Cricetulus griseus Glutathione peroxidase (Gpx8)

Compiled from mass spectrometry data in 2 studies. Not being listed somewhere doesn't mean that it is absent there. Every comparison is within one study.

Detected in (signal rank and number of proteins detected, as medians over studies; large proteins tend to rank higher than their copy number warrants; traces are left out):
* CHO-K1GS cells — rank 640 of 4700 (1 study)
* CHO-K1 cells — rank 910 of 5000 (2 studies, 870 to 960)

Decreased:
* non-antibody-producing CHO-K1GS cells grown in shake-flask culture; stationary phase (168 h) vs exponential growth phase (96 h): 1.5× (n=4)